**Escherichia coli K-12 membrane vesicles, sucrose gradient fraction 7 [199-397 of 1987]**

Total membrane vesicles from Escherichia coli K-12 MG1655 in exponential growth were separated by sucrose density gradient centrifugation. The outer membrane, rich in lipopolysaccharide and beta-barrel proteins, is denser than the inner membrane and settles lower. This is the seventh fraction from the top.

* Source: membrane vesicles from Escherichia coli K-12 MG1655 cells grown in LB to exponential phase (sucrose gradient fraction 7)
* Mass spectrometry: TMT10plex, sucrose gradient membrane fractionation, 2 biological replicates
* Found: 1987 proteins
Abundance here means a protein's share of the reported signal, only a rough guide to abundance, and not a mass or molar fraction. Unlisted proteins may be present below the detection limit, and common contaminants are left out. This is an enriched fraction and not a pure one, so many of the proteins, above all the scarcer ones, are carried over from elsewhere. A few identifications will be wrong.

gene	description	amount (%)
fruK	1-phosphofructokinase	0.13
rpsH	Small ribosomal subunit protein uS8	0.13
mreC	Cell shape-determining protein MreC	0.13
dld	Quinone-dependent D-lactate dehydrogenase	0.13
nuoF	NADH-quinone oxidoreductase subunit F	0.13
lepB	Signal peptidase I	0.13
yhjG	AsmA family protein YhjG	0.13
dnaA	Chromosomal replication initiator protein DnaA	0.12
crp	DNA-binding transcriptional dual regulator CRP	0.12
ydgH	Protein YdgH	0.12
nusG	Transcription termination/antitermination protein NusG	0.12
eno	Enolase	0.12
yqjD	Uncharacterized protein YqjD	0.12
mipA	MltA-interacting protein	0.12
pitA	Low-affinity inorganic phosphate transporter PitA	0.12
rpsT	Small ribosomal subunit protein bS20	0.12
nagE	PTS system N-acetylglucosamine-specific EIICBA component	0.12
lldD	L-lactate dehydrogenase	0.12
ybiT	Probable ATP-binding protein YbiT	0.12
yhgF	Protein YhgF	0.12
dcrB	Inner membrane lipoprotein DcrB	0.12
rodZ	Cytoskeleton protein RodZ	0.12
mlaA	Intermembrane phospholipid transport system lipoprotein MlaA	0.12
mltA	Membrane-bound lytic murein transglycosylase A	0.12
copA	Copper-exporting P-type ATPase	0.12
rplI	Large ribosomal subunit protein bL9	0.12
ftsK	DNA translocase FtsK	0.12
nfrA	Bacteriophage adsorption protein A	0.12
pdeK	Probable cyclic di-GMP phosphodiesterase PdeK	0.12
rplB	Large ribosomal subunit protein uL2	0.12
rcsB	Transcriptional regulatory protein RcsB	0.11
gadC	Glutamate/gamma-aminobutyrate antiporter	0.11
mscM	Miniconductance mechanosensitive channel MscM	0.11
pntB	NAD(P) transhydrogenase subunit beta	0.11
glpA	Anaerobic glycerol-3-phosphate dehydrogenase subunit A	0.11
hslU	ATP-dependent protease ATPase subunit HslU	0.11
skp	Chaperone protein Skp	0.11
galU	UTP--glucose-1-phosphate uridylyltransferase	0.11
parE	DNA topoisomerase 4 subunit B	0.11
cydD	Glutathione/L-cysteine transport system ATP-binding/permease protein CydD	0.11
metK	S-adenosylmethionine synthase	0.11
rplK	Large ribosomal subunit protein uL11	0.11
gatY	D-tagatose-1,6-bisphosphate aldolase subunit GatY	0.11
fdoH	Formate dehydrogenase-O iron-sulfur subunit	0.11
putA	Bifunctional protein PutA	0.11
nanC	N-acetylneuraminic acid outer membrane channel protein NanC	0.11
rpsM	Small ribosomal subunit protein uS13	0.11
thrS	Threonine--tRNA ligase	0.11
proB	Glutamate 5-kinase	0.11
pstB	Phosphate import ATP-binding protein PstB	0.11
yhiI	Uncharacterized protein YhiI	0.11
rpsI	Small ribosomal subunit protein uS9	0.11
lptG	Lipopolysaccharide export system permease protein LptG	0.11
wbbK	Putative glycosyltransferase WbbK	0.11
rplS	Large ribosomal subunit protein bL19	0.11
yedD	Uncharacterized lipoprotein YedD	0.11
yrfF	Putative membrane protein IgaA homolog	0.11
asnS	Asparagine--tRNA ligase	0.1
zwf	Glucose-6-phosphate 1-dehydrogenase	0.1
yhdP	Intermembrane phospholipid transporter YhdP	0.1
nrdB	Ribonucleoside-diphosphate reductase 1 subunit beta	0.1
nuoB	NADH-quinone oxidoreductase subunit B	0.1
icd	Isocitrate dehydrogenase [NADP]	0.1
yaiW	Uncharacterized protein YaiW	0.1
mtlA	PTS system mannitol-specific EIICBA component	0.1
suhB	Nus factor SuhB	0.1
fabG	3-oxoacyl-[acyl-carrier-protein] reductase FabG	0.1
rplU	Large ribosomal subunit protein bL21	0.1
atpH	ATP synthase subunit delta	0.1
ygiM	Uncharacterized protein YgiM	0.1
ptsP	Phosphoenolpyruvate-dependent phosphotransferase system	0.1
polA	DNA polymerase I	0.1
gpmI	2,3-bisphosphoglycerate-independent phosphoglycerate mutase	0.1
gapA	Glyceraldehyde-3-phosphate dehydrogenase A	0.099
ftsN	Cell division protein FtsN	0.099
rplN	Large ribosomal subunit protein uL14	0.099
iscS	Cysteine desulfurase IscS	0.099
nlpD	Murein hydrolase activator NlpD	0.099
pepA	Cytosol aminopeptidase	0.098
ubiE	Ubiquinone/menaquinone biosynthesis C-methyltransferase UbiE	0.098
dnaJ	Chaperone protein DnaJ	0.096
gyrA	DNA gyrase subunit A	0.096
proS	Proline--tRNA ligase	0.096
asmA	Protein AsmA	0.095
cirA	Colicin I receptor	0.095
secF	Protein translocase subunit SecF	0.095
metG	Methionine--tRNA ligase	0.095
asnA	Aspartate--ammonia ligase	0.094
oppC	Oligopeptide transport system permease protein OppC	0.094
rpsO	Small ribosomal subunit protein uS15	0.094
ftsE	Cell division ATP-binding protein FtsE	0.093
macA	Macrolide export protein MacA	0.093
wecG	UDP-N-acetyl-D-mannosaminuronic acid transferase	0.093
ybhG	UPF0194 membrane protein YbhG	0.093
nupC	Nucleoside permease NupC	0.093
lysS	Lysine--tRNA ligase	0.093
dadA	D-amino acid dehydrogenase	0.092
rbfA	30S ribosome-binding factor	0.092
waaS	Lipopolysaccharide core biosynthesis protein WaaS	0.092
sthA	Soluble pyridine nucleotide transhydrogenase	0.091
ydiJ	D-2-hydroxyglutarate dehydrogenase	0.091
rmuC	DNA recombination protein RmuC	0.089
yghJ	Putative lipoprotein AcfD homolog	0.089
alaA	Glutamate-pyruvate aminotransferase AlaA	0.089
pheT	Phenylalanine--tRNA ligase beta subunit	0.089
feoB	Fe(2+) transporter FeoB	0.089
waaO	Lipopolysaccharide glucosyltransferase WaaO	0.088
rplL	Large ribosomal subunit protein bL12	0.086
yeaG	Serine/threonine kinase YeaG	0.086
rplY	Large ribosomal subunit protein bL25	0.086
blc	Outer membrane lipoprotein Blc	0.086
mdtF	Multidrug resistance protein MdtF	0.086
guaA	GMP synthase [glutamine-hydrolyzing]	0.085
hisS	Histidine--tRNA ligase	0.085
malT	HTH-type transcriptional regulator MalT	0.085
mltC	Membrane-bound lytic murein transglycosylase C	0.085
yicH	AsmA family protein YicH	0.085
waaU	Putative lipopolysaccharide heptosyltransferase 4	0.084
rcsF	Outer membrane lipoprotein RcsF	0.084
sdaA	L-serine dehydratase 1	0.084
yibN	Uncharacterized protein YibN	0.084
lolC	Lipoprotein-releasing system transmembrane protein LolC	0.084
yfdI	Uncharacterized protein YfdI	0.084
rsxC	Ion-translocating oxidoreductase complex subunit C	0.083
ispG	4-hydroxy-3-methylbut-2-en-1-yl diphosphate synthase (flavodoxin)	0.082
glyQ	Glycine--tRNA ligase alpha subunit	0.082
hemX	Protein HemX	0.081
rplP	Large ribosomal subunit protein uL16	0.08
dnaB	Replicative DNA helicase DnaB	0.08
fadE	Acyl-coenzyme A dehydrogenase	0.08
metL	Bifunctional aspartokinase/homoserine dehydrogenase 2	0.08
dacB	D-alanyl-D-alanine carboxypeptidase DacB	0.08
malP	Maltodextrin phosphorylase	0.08
oppB	Oligopeptide transport system permease protein OppB	0.08
ygeR	Uncharacterized lipoprotein YgeR	0.08
ackA	Acetate kinase	0.079
accA	Acetyl-coenzyme A carboxylase carboxyl transferase subunit alpha	0.079
hrpA	ATP-dependent RNA helicase HrpA	0.079
ftsX	Cell division protein FtsX	0.079
loiP	Metalloprotease LoiP	0.079
dsdA	D-serine dehydratase	0.079
mutS	DNA mismatch repair protein MutS	0.079
lipA	Lipoyl synthase	0.079
ppsA	Phosphoenolpyruvate synthase	0.078
nlpE	Lipoprotein NlpE	0.078
waaC	Lipopolysaccharide heptosyltransferase 1	0.078
mrp	Iron-sulfur cluster carrier protein	0.077
envC	Murein hydrolase activator EnvC	0.077
glpC	Anaerobic glycerol-3-phosphate dehydrogenase subunit C	0.077
hemY	Protein HemY	0.077
fabI	Enoyl-[acyl-carrier-protein] reductase [NADH] FabI	0.077
tolQ	Tol-Pal system protein TolQ	0.077
malF	Maltose/maltodextrin transport system permease protein MalF	0.077
bcsC	Cellulose synthase operon protein C	0.076
nusB	Transcription antitermination protein NusB	0.076
pldA	Phospholipase A1	0.076
ppnN	Pyrimidine/purine nucleotide 5'-monophosphate nucleosidase	0.076
srmB	ATP-dependent RNA helicase SrmB	0.076
hemL	Glutamate-1-semialdehyde 2,1-aminomutase	0.076
mdh	Malate dehydrogenase	0.075
ompR	DNA-binding dual transcriptional regulator OmpR	0.075
glmM	Phosphoglucosamine mutase	0.075
hscA	Chaperone protein HscA	0.075
tatB	Sec-independent protein translocase protein TatB	0.075
cydB	Cytochrome bd-I ubiquinol oxidase subunit 2	0.074
srlE	PTS system glucitol/sorbitol-specific EIIB component	0.074
accD	Acetyl-coenzyme A carboxylase carboxyl transferase subunit beta	0.074
atpB	ATP synthase subunit a	0.074
ydbK	Probable pyruvate-flavodoxin oxidoreductase	0.074
mnmG	tRNA uridine 5-carboxymethylaminomethyl modification enzyme MnmG	0.073
parC	DNA topoisomerase 4 subunit A	0.073
qmcA	Protein QmcA	0.073
flu	Antigen 43	0.072
hslJ	Heat shock protein HslJ	0.072
djlA	Co-chaperone protein DjlA	0.072
gatD	Galactitol 1-phosphate 5-dehydrogenase	0.072
fepA	Ferrienterobactin receptor	0.072
argG	Argininosuccinate synthase	0.071
rplR	Large ribosomal subunit protein uL18	0.071
waaJ	Lipopolysaccharide 1,2-glucosyltransferase	0.071
fliF	Flagellar M-ring protein	0.071
rplW	Large ribosomal subunit protein uL23	0.07
mdoG	Glucans biosynthesis protein G	0.07
ompW	Outer membrane protein W	0.07
dnaE	DNA polymerase III subunit alpha	0.07
obgE	GTPase ObgE/CgtA	0.07
rlpA	Endolytic peptidoglycan transglycosylase RlpA	0.07
rlmN	Dual-specificity RNA methyltransferase RlmN	0.07
ybjX	Uncharacterized protein YbjX	0.07
tonB	Protein TonB	0.07
nanT	Sialic acid transporter NanT	0.07
tsaD	tRNA N6-adenosine threonylcarbamoyltransferase	0.069
rcsC	Sensor histidine kinase RcsC	0.069
ybdG	Mechanosensing system component YbdG	0.069
slp	Outer membrane protein Slp	0.069
ttcA	tRNA-cytidine(32) 2-sulfurtransferase	0.069
ligA	DNA ligase	0.069
mscS	Small-conductance mechanosensitive channel	0.069
digH	Glycosyl hydrolase DigH	0.069